## Trypanosoma brucei Tb927.2.470 (retrotransposon hot spot protein 4 (RHS4), putative)

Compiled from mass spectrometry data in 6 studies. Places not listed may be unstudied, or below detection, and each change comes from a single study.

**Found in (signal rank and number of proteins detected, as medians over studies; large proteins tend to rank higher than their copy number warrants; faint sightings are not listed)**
- cultured cells | #390 of 3700 (4 studies, 260 to 980)
- bloodstream form | #940 of 3900 (1 study)

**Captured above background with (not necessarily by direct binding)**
- anti-GFP pull-downs from cryomilled Trypanosoma brucei cells; TbVPS23 pull-down vs untagged control pull-down: 2.4× (n=2)